## UQCRC1, Cytochrome b-c1 complex subunit 1, mitochondrial, Bos taurus

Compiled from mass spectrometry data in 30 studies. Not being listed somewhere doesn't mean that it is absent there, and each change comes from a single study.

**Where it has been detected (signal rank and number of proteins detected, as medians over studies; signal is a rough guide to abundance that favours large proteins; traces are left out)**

• embryo  #97 of 1700 (1 study)
• sperm  #100 of 1700 (3 studies, 98 to 140)
• arcuate nucleus  #170 of 4300 (1 study)
• kidney  #230 of 5200 (1 study)
• cerebral cortex  #120 of 1200 (1 study)
• 8-12 cell embryo  #140 of 1600 (1 study)
• rumen epithelium  #210 of 3000 (1 study)
• 4-6 cell embryo  #160 of 1600 (1 study)
• peripheral blood lymphocytes  #220 of 1900 (1 study)
• blastocyst  #250 of 2200 (2 studies, 130 to 370)
• longissimus thoracis muscle  #150 of 600 (1 study)
• skeletal muscle  #150 of 580 (2 studies, 140 to 150)
• cumulus cells  #290 of 2100 (1 study)
• granulosa cells  #460 of 4100 (1 study)
• corpus luteum  #300 of 1700 (1 study)
• testis  #550 of 4400 (1 study)
• MDBK cells  #520 of 3100 (1 study)
• MDBK cells (Bos taurus with Caprine alphaherpesvirus 1)  #520 of 3100 (1 study)
• myoblasts  #690 of 4800 (1 study)
• anterior pituitary  #710 of 3800 (1 study)
• milk somatic cells  #690 of 1500 (1 study)
• oocytes  #470 of 700 (2 studies, 360 to 580)
• endometrial epithelial cells  #900 of 1700 (1 study)

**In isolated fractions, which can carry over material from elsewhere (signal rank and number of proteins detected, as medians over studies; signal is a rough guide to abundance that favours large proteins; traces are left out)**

• heart, mitochondria  #28 of 3500 (1 study)
• liver, membranes  #88 of 1000 (1 study)
• retinal rod outer segment discs, membranes  #66 of 380 (1 study)
• oviduct, decellularized extracellular matrix  #190 of 2500 (1 study)
• endometrium, decellularized extracellular matrix  #190 of 1900 (1 study)
• rod outer segments, membranes  #270 of 2900 (1 study)
• ovarian medulla, decellularized extracellular matrix  #250 of 2200 (1 study)
• ovarian cortex, decellularized extracellular matrix  #230 of 1900 (1 study)